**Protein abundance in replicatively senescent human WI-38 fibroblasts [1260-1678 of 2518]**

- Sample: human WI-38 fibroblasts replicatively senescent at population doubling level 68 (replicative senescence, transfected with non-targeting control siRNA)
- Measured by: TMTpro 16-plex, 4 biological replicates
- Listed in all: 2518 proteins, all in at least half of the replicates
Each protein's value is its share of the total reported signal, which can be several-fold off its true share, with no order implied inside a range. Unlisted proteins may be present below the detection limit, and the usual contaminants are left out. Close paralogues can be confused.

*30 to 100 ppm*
ABCC4 (ATP-binding cassette sub-family C member 4); ABCD3 (ATP-binding cassette sub-family D member 3); ABCF1 (ATP-binding cassette sub-family F member 1); ABHD10 (Palmitoyl-protein thioesterase ABHD10, mitochondrial); ABHD12 (Lysophosphatidylserine lipase ABHD12); ACIN1 (Apoptotic chromatin condensation inducer in the nucleus); ACP2 (Lysosomal acid phosphatase); ACSF2 (Medium-chain acyl-CoA ligase ACSF2, mitochondrial); ACTR1B (Beta-centractin); ADAM10 (Disintegrin and metalloproteinase domain-containing protein 10); ADPRS (ADP-ribosylhydrolase ARH3); ADSS2 (Adenylosuccinate synthetase isozyme 2).
AFAP1 (Actin filament-associated protein 1); AGFG1 (Arf-GAP domain and FG repeat-containing protein 1); AGPAT1 (1-acyl-sn-glycerol-3-phosphate acyltransferase alpha); AIMP2 (Aminoacyl tRNA synthase complex-interacting multifunctional protein 2); AK2 (Adenylate kinase 2, mitochondrial); AKR7A2 (Aflatoxin B1 aldehyde reductase member 2); AKT1 (RAC-alpha serine/threonine-protein kinase); ALDH2 (Aldehyde dehydrogenase, mitochondrial); ANO6 (Anoctamin-6); ANP32A (Acidic leucine-rich nuclear phosphoprotein 32 family member A); AP2S1 (AP-2 complex subunit sigma); API5 (Apoptosis inhibitor 5).
ARF5 (ADP-ribosylation factor 5); ARFGAP1 (ADP-ribosylation factor GTPase-activating protein 1); ARG1 (Arginase-1); ARHGAP17 (Rho GTPase-activating protein 17); ARHGEF2 (Rho guanine nucleotide exchange factor 2); ARL1 (ADP-ribosylation factor-like protein 1); ARL6IP1 (ADP-ribosylation factor-like protein 6-interacting protein 1); ARMCX3 (Armadillo repeat-containing X-linked protein 3); ARRB1 (Beta-arrestin-1); ASNS (Asparagine synthetase [glutamine-hydrolyzing]); ASS1 (Argininosuccinate synthase); ATL1 (Atlastin-1).
ATP1B1 (Sodium/potassium-transporting ATPase subunit beta-1); ATP2B1 (Plasma membrane calcium-transporting ATPase 1); ATP5MG (ATP synthase F(0) complex subunit g, mitochondrial); ATP6AP1 (V-type proton ATPase subunit S1); ATXN2 (Ataxin-2); BAX (Apoptosis regulator BAX); BCAT2 (Branched-chain-amino-acid aminotransferase, mitochondrial); BCL2L13 (Bcl-2-like protein 13); BLMH (Bleomycin hydrolase); BPGM (Bisphosphoglycerate mutase); BST2 (Bone marrow stromal antigen 2); BZW2 (eIF5-mimic protein 1).
C11orf68 (UPF0696 protein C11orf68); C1QBP (Complement component 1 Q subcomponent-binding protein, mitochondrial); CACNA2D1 (Voltage-dependent calcium channel subunit alpha-2/delta-1); CALM3 (Calmodulin); CAMK1 (Calcium/calmodulin-dependent protein kinase type 1); CARHSP1 (Calcium-regulated heat-stable protein 1); CASP1 (Caspase-1); CAVIN2 (Caveolae-associated protein 2); CCDC6 (Coiled-coil domain-containing protein 6); CCDC93 (Coiled-coil domain-containing protein 93); CCND1 (G1/S-specific cyclin-D1); CD151 (CD151 antigen).
CD248 (Endosialin); CD276 (CD276 antigen); CD2AP (CD2-associated protein); CD82 (CD82 antigen); CDH11 (Cadherin-11); CDH2 (Cadherin-2); CDIPT (CDP-diacylglycerol--inositol 3-phosphatidyltransferase); CDK6 (Cyclin-dependent kinase 6); CHMP1A (Charged multivesicular body protein 1a); CHMP2A (Charged multivesicular body protein 2a); CISD2 (CDGSH iron-sulfur domain-containing protein 2); CLINT1 (Clathrin interactor 1).
CMBL (Carboxymethylenebutenolidase homolog); COL5A1 (Collagen alpha-1(V) chain); COPS5 (COP9 signalosome complex subunit 5); COPS6 (COP9 signalosome complex subunit 6); COPS8 (COP9 signalosome complex subunit 8); CP (Ceruloplasmin); CPN1 (Carboxypeptidase N catalytic chain); CPOX (Oxygen-dependent coproporphyrinogen-III oxidase, mitochondrial); CPQ (Carboxypeptidase Q); CPSF7 (Cleavage and polyadenylation specificity factor subunit 7); CRELD1 (Protein disulfide isomerase CRELD1); CRK (Adapter molecule crk).
CSNK2A2 (Casein kinase II subunit alpha'); CSPG4 (Chondroitin sulfate proteoglycan 4); CSTB (Cystatin-B); CTSL (Procathepsin L); CTTNBP2NL (CTTNBP2 N-terminal-like protein); CUTA (Protein CutA); CYB5A (Cytochrome b5); CYBC1 (Cytochrome b-245 chaperone 1); CYP51A1 (Lanosterol 14-alpha demethylase); DAB2 (Disabled homolog 2); DAPK3 (Death-associated protein kinase 3); DCN (Decorin).
DCTN6 (Dynactin subunit 6); DDAH2 (Putative hydrolase DDAH2); DDX24 (ATP-dependent RNA helicase DDX24); DHCR24 (Delta(24)-sterol reductase); DHRS7 (Dehydrogenase/reductase SDR family member 7); DNAJA1 (DnaJ homolog subfamily A member 1); DNAJA2 (DnaJ homolog subfamily A member 2); DNAJB1 (DnaJ homolog subfamily B member 1); DNAJC10 (DnaJ homolog subfamily C member 10); DNAJC11 (DnaJ homolog subfamily C member 11); DNAJC13 (DnaJ homolog subfamily C member 13); DNM1L (Dynamin-1-like protein).
DNPEP (Aspartyl aminopeptidase); DPM1 (Dolichol-phosphate mannosyltransferase subunit 1); DPYD (Dihydropyrimidine dehydrogenase [NADP(+)]); DTX3L (E3 ubiquitin-protein ligase DTX3L); ECI2 (Enoyl-CoA delta isomerase 2); ECPAS (Proteasome adapter and scaffold protein ECM29); EFHD2 (EF-hand domain-containing protein D2); EIF1AX (Eukaryotic translation initiation factor 1A, X-chromosomal); EIF2A (Eukaryotic translation initiation factor 2A); EIF3K (Eukaryotic translation initiation factor 3 subunit K); EIF6 (Eukaryotic translation initiation factor 6); EML1 (Echinoderm microtubule-associated protein-like 1).
ENDOD1 (Endonuclease domain-containing 1 protein); EPHB2 (Ephrin type-B receptor 2); EPN1 (Epsin-1); EPS15L1 (Epidermal growth factor receptor substrate 15-like 1); EPS8L2 (Epidermal growth factor receptor kinase substrate 8-like protein 2); ERLEC1 (Endoplasmic reticulum lectin 1); ERLIN1 (Erlin-1); EWSR1 (RNA-binding protein EWS); EXOC3 (Exocyst complex component 3); EXOC7 (Exocyst complex component 7); FAH (Fumarylacetoacetase); FAHD1 (Oxaloacetate tautomerase FAHD1, mitochondrial).
FAM98A (Protein FAM98A); FARP1 (FERM, ARHGEF and pleckstrin domain-containing protein 1); FAS (Tumor necrosis factor receptor superfamily member 6); FBN1 (Fibrillin-1); FDXR (NADPH:adrenodoxin oxidoreductase, mitochondrial); FKBP11 (Peptidyl-prolyl cis-trans isomerase FKBP11); FKBP15 (FK506-binding protein 15); FKBP8 (Peptidyl-prolyl cis-trans isomerase FKBP8); FMNL2 (Formin-like protein 2); FNDC3B (Fibronectin type III domain-containing protein 3B); FSTL1 (Follistatin-related protein 1); FTSJ3 (pre-rRNA 2'-O-ribose RNA methyltransferase FTSJ3).
FUBP1 (Far upstream element-binding protein 1); FYCO1 (FYVE and coiled-coil domain-containing protein 1); GALK1 (Galactokinase); GFUS (GDP-L-fucose synthase); GGCT (Gamma-glutamylcyclotransferase); GIT2 (ARF GTPase-activating protein GIT2); GJA1 (Gap junction alpha-1 protein); GLOD4 (Glyoxalase domain-containing protein 4); GLRX (Glutaredoxin-1); GMFB (Glia maturation factor beta); GNPDA1 (Glucosamine-6-phosphate deaminase 1); GOLGB1 (Golgin subfamily B member 1).
GOPC (Golgi-associated PDZ and coiled-coil motif-containing protein); GPS1 (COP9 signalosome complex subunit 1); GPX1 (Glutathione peroxidase 1); GRN (Progranulin); GSTA1 (Glutathione S-transferase A1); GYS1 (Glycogen [starch] synthase, muscle); H2AZ2 (Histone H2A.V); H2BC11 (Histone H2B type 1-J); HADH (Hydroxyacyl-coenzyme A dehydrogenase, mitochondrial); HCFC1 (Host cell factor 1); HGFAC (Hepatocyte growth factor activator serine protease); HIBCH (3-hydroxyisobutyryl-CoA hydrolase, mitochondrial).
HIP1 (Huntingtin-interacting protein 1); HLA-G (HLA class I histocompatibility antigen, alpha chain G); HMGA2 (High mobility group protein HMGI-C); HNRNPUL1 (Heterogeneous nuclear ribonucleoprotein U-like protein 1); HSD17B11 (Estradiol 17-beta-dehydrogenase 11); HSPE1 (10 kDa heat shock protein, mitochondrial); HSPG2 (Basement membrane-specific heparan sulfate proteoglycan core protein); IAH1 (Isoamyl acetate-hydrolyzing esterase 1 homolog); IDH3B (Isocitrate dehydrogenase [NAD] subunit beta, mitochondrial); IFIT5 (Interferon-induced protein with tetratricopeptide repeats 5); INA (Alpha-internexin); ITGA1 (Integrin alpha-1).
IVD (Isovaleryl-CoA dehydrogenase, mitochondrial); KCTD12 (BTB/POZ domain-containing protein KCTD12); KHSRP (Far upstream element-binding protein 2); KIF2A (Kinesin-like protein KIF2A); KPNA6 (Importin subunit alpha-7); LAMTOR3 (Ragulator complex protein LAMTOR3); LDLR (Low-density lipoprotein receptor); LIMS2 (LIM and senescent cell antigen-like-containing domain protein 2); LRRFIP1 (Leucine-rich repeat flightless-interacting protein 1); LYPLA1 (Acyl-protein thioesterase 1); MAGED2 (Melanoma-associated antigen D2); MAGOH (Protein mago nashi homolog).
MAN2B1 (Lysosomal alpha-mannosidase); MAN2B2 (Epididymis-specific alpha-mannosidase); MAPRE2 (Microtubule-associated protein RP/EB family member 2); ME2 (NAD-dependent malic enzyme, mitochondrial); MEAK7 (MTOR-associated protein MEAK7); MESD (LRP chaperone MESD); METAP2 (Methionine aminopeptidase 2); MGLL (Monoglyceride lipase); MGST1 (Microsomal glutathione S-transferase 1); MIA3 (Transport and Golgi organization protein 1 homolog); MICOS13 (MICOS complex subunit MIC13); MINK1 (Misshapen-like kinase 1).
MOB1B (MOB kinase activator 1B); MOV10 (Helicase MOV-10); MPZL1 (Myelin protein zero-like protein 1); MRC2 (C-type mannose receptor 2); MRPL12 (Large ribosomal subunit protein bL12m); MTAP (S-methyl-5'-thioadenosine phosphorylase); NDUFA4 (Cytochrome c oxidase subunit NDUFA4); NDUFS3 (NADH dehydrogenase [ubiquinone] iron-sulfur protein 3, mitochondrial); NDUFS7 (NADH dehydrogenase [ubiquinone] iron-sulfur protein 7, mitochondrial); NDUFV1 (NADH dehydrogenase [ubiquinone] flavoprotein 1, mitochondrial); NECAP2 (Adaptin ear-binding coat-associated protein 2); NECTIN2 (Nectin-2).
NEK9 (Serine/threonine-protein kinase Nek9); NIT2 (Omega-amidase NIT2); NME2P1 (Putative nucleoside diphosphate kinase); NOP2 (28S rRNA (cytosine(4447)-C(5))-methyltransferase); NPC1 (NPC intracellular cholesterol transporter 1); NRBP1 (Nuclear receptor-binding protein); NT5C2 (Cytosolic purine 5'-nucleotidase); NUDCD1 (NudC domain-containing protein 1); NUDT21 (Cleavage and polyadenylation specificity factor subunit 5); NUMA1 (Nuclear mitotic apparatus protein 1); NUMB (Protein numb homolog); NUP93 (Nuclear pore complex protein Nup93).
OCIAD1 (OCIA domain-containing protein 1); OSBP (Oxysterol-binding protein 1); OSBPL3 (Oxysterol-binding protein-related protein 3); OSBPL8 (Oxysterol-binding protein-related protein 8); OXCT1 (Succinyl-CoA:3-ketoacid coenzyme A transferase 1, mitochondrial); P3H2 (Prolyl 3-hydroxylase 2); PAFAH1B3 (Platelet-activating factor acetylhydrolase IB subunit alpha1); PAPSS1 (Bifunctional 3'-phosphoadenosine 5'-phosphosulfate synthase 1); PARP14 (Protein mono-ADP-ribosyltransferase PARP14); PBXIP1 (Pre-B-cell leukemia transcription factor-interacting protein 1); PCNA (Proliferating cell nuclear antigen); PDCD6 (Programmed cell death protein 6).
PEDS1 (Plasmanylethanolamine desaturase 1); PEPD (Xaa-Pro dipeptidase); PEX14 (Peroxisomal membrane protein PEX14); PFDN5 (Prefoldin subunit 5); PGM5 (Phosphoglucomutase-like protein 5); PGP (Glycerol-3-phosphate phosphatase); PHLDB1 (Pleckstrin homology-like domain family B member 1); PHPT1 (14 kDa phosphohistidine phosphatase); PIGS (GPI-anchor transamidase component PIGS); PITPNA (Phosphatidylinositol transfer protein alpha isoform); PLA2G15 (Lysosomal phospholipase A and acyltransferase); PLAA (Phospholipase A-2-activating protein).
PLPP3 (Phospholipid phosphatase 3); PLRG1 (Pleiotropic regulator 1); PLXNB2 (Plexin-B2); PMPCB (Mitochondrial-processing peptidase subunit beta); PNP (Purine nucleoside phosphorylase); PODXL (Podocalyxin); POGLUT3 (Protein O-glucosyltransferase 3); PPFIBP1 (Liprin-beta-1); PPIE (Peptidyl-prolyl cis-trans isomerase E); PPM1F (Protein phosphatase 1F); PPME1 (Protein phosphatase methylesterase 1); PPP1CA (Serine/threonine-protein phosphatase PP1-alpha catalytic subunit).
PPP5C (Serine/threonine-protein phosphatase 5); PREP (Prolyl endopeptidase); PRKAA1 (5'-AMP-activated protein kinase catalytic subunit alpha-1); PRMT5 (Protein arginine N-methyltransferase 5); PRPF40A (Pre-mRNA-processing factor 40 homolog A); PRRC2C (Protein PRRC2C); PSMB2 (Proteasome subunit beta type-2); PSMB8 (Proteasome subunit beta type-8); PSMD10 (26S proteasome non-ATPase regulatory subunit 10); PSME3 (Proteasome activator complex subunit 3); PSTPIP2 (Proline-serine-threonine phosphatase-interacting protein 2); PTPA (Serine/threonine-protein phosphatase 2A activator).
PTPN23 (Tyrosine-protein phosphatase non-receptor type 23); PUF60 (Poly(U)-binding-splicing factor PUF60); PURA (Transcriptional activator protein Pur-alpha); QSOX2 (Sulfhydryl oxidase 2); RAB8A (Ras-related protein Rab-8A); RAB8B (Ras-related protein Rab-8B); RAB9A (Ras-related protein Rab-9A); RALB (Ras-related protein Ral-B); RAP1A (Ras-related protein Rap-1A); RAP2B (Ras-related protein Rap-2b); RBM39 (RNA-binding protein 39); RBMS2 (RNA-binding motif, single-stranded-interacting protein 2).
RDH11 (Retinol dehydrogenase 11); RDH14 (Retinol dehydrogenase 14); RER1 (Protein RER1); RETSAT (All-trans-retinol 13,14-reductase); REXO2 (Oligoribonuclease, mitochondrial); RFTN1 (Raftlin); RHEB (GTP-binding protein Rheb); RIC8A (Chaperone Ric-8A); RIPK2 (Receptor-interacting serine/threonine-protein kinase 2); RMDN3 (Regulator of microtubule dynamics protein 3); RO60 (RNA-binding protein RO60); RPL13 (Large ribosomal subunit protein eL13).
RPL24 (Large ribosomal subunit protein eL24); RPL31 (Large ribosomal subunit protein eL31); RPL34 (Large ribosomal subunit protein eL34); RPLP2 (Large ribosomal subunit protein P2); RPS10 (Small ribosomal subunit protein eS10); RPS15 (Small ribosomal subunit protein uS19); RPS21 (Small ribosomal subunit protein eS21); RPS25 (Small ribosomal subunit protein eS25); RPS6KA3 (Ribosomal protein S6 kinase alpha-3); RRAGA (Ras-related GTP-binding protein A); RRAGC (Ras-related GTP-binding protein C); RRAS (Ras-related protein R-Ras).
RTCA (RNA 3'-terminal phosphate cyclase); SART3 (Spliceosome associated factor 3, U4/U6 recycling protein); SCAMP3 (Secretory carrier-associated membrane protein 3); SCYL1 (N-terminal kinase-like protein); SDC2 (Syndecan-2); SDCBP (Syntenin-1); SDF2 (Stromal cell-derived factor 2); SDF4 (45 kDa calcium-binding protein); SEC61B (Protein transport protein Sec61 subunit beta); SEL1L (Protein sel-1 homolog 1); SELENBP1 (Methanethiol oxidase); SEPTIN8 (Septin-8).
SERPINE2 (Glia-derived nexin); SF3A1 (Splicing factor 3A subunit 1); SF3A3 (Splicing factor 3A subunit 3); SF3B2 (Splicing factor 3B subunit 2); SFXN1 (Sideroflexin-1); SGTA (Small glutamine-rich tetratricopeptide repeat-containing protein alpha); SH3GLB1 (Endophilin-B1); SIAE (Sialate O-acetylesterase); SIGMAR1 (Sigma non-opioid intracellular receptor 1); SKIC8 (Superkiller complex protein 8); SLC25A11 (Mitochondrial 2-oxoglutarate/malate carrier protein); SLC25A12 (Electrogenic aspartate/glutamate antiporter SLC25A12, mitochondrial).
SLC25A22 (Mitochondrial glutamate carrier 1); SLC25A4 (ADP/ATP translocase 1); SLC30A1 (Proton-coupled zinc antiporter SLC30A1); SLFN5 (Schlafen family member 5); SLK (STE20-like serine/threonine-protein kinase); SNAP23 (Synaptosomal-associated protein 23); SNRNP200 (U5 small nuclear ribonucleoprotein 200 kDa helicase); SNRPB (Small nuclear ribonucleoprotein-associated proteins B and B'); SNRPD2 (Small nuclear ribonucleoprotein Sm D2); SNTB2 (Beta-2-syntrophin); SNX18 (Sorting nexin-18); SNX3 (Sorting nexin-3).
SNX5 (Sorting nexin-5); SOAT1 (Sterol O-acyltransferase 1); SORD (Sorbitol dehydrogenase); SQSTM1 (Sequestosome-1); SRI (Sorcin); SRPRB (Signal recognition particle receptor subunit beta); SRRM2 (Serine/arginine repetitive matrix protein 2); SRRT (Serrate RNA effector molecule homolog); SRSF3 (Serine/arginine-rich splicing factor 3); SRSF5 (Serine/arginine-rich splicing factor 5); SRSF6 (Serine/arginine-rich splicing factor 6); ST13 (Hsc70-interacting protein).
STAU1 (Double-stranded RNA-binding protein Staufen homolog 1); STOML2 (Stomatin-like protein 2, mitochondrial); STX7 (Syntaxin-7); STXBP1 (Syntaxin-binding protein 1); SUB1 (Activated RNA polymerase II transcriptional coactivator p15); SUMO2 (Small ubiquitin-related modifier 2); SUN2 (SUN domain-containing protein 2); SVIL (Supervillin); SYNPO (Synaptopodin); TAOK3 (Serine/threonine-protein kinase TAO3); TBL2 (Transducin beta-like protein 2); TES (Testin).
THOP1 (Thimet oligopeptidase); TIMP1 (Metalloproteinase inhibitor 1); TIPRL (TIP41-like protein); TJP2 (Tight junction protein 2); TLN2 (Talin-2); TM9SF2 (Transmembrane 9 superfamily member 2); TM9SF4 (Transmembrane 9 superfamily member 4); TMEM263 (Transmembrane protein 263); TMEM33 (Transmembrane protein 33); TNFSF4 (Tumor necrosis factor ligand superfamily member 4); TOLLIP (Toll-interacting protein); TOM1 (Target of Myb1 membrane trafficking protein).
TOMM40 (Mitochondrial import receptor subunit TOM40 homolog); TOR1A (Torsin-1A); TOR1B (Torsin-1B); TP53I3 (Quinone oxidoreductase PIG3); TPBG (Trophoblast glycoprotein); TRAM1 (Translocating chain-associated membrane protein 1); TRIM21 (E3 ubiquitin-protein ligase TRIM21); TRIM3 (Tripartite motif-containing protein 3); TRIO (Triple functional domain protein); TRPV2 (Transient receptor potential cation channel subfamily V member 2); TSC22D2 (TSC22 domain family protein 2); TSFM (Elongation factor Ts, mitochondrial).
TSG101 (Tumor susceptibility gene 101 protein); TSN (Translin); TSPO (Translocator protein); TTYH3 (Protein tweety homolog 3); TXNDC12 (Thioredoxin domain-containing protein 12); TXNDC17 (Thioredoxin domain-containing protein 17); TYMP (Thymidine phosphorylase); UBA3 (NEDD8-activating enzyme E1 catalytic subunit); UBFD1 (Ubiquitin domain-containing protein UBFD1); UBQLN1 (Ubiquilin-1); UNC45A (Protein unc-45 homolog A); UPF2 (Regulator of nonsense transcripts 2).
UQCRFS1 (Cytochrome b-c1 complex subunit Rieske, mitochondrial); WASF2 (Actin-binding protein WASF2); WASHC2A (WASH complex subunit 2A); WDFY1 (WD repeat and FYVE domain-containing protein 1); WDR11 (WD repeat-containing protein 11); WDR26 (WD repeat-containing protein 26); WDR77 (Methylosome protein WDR77); YBX1 (Y-box-binding protein 1); YIPF5 (Protein YIPF5); YTHDF2 (YTH domain-containing family protein 2); ZNF207 (BUB3-interacting and GLEBS motif-containing protein ZNF207).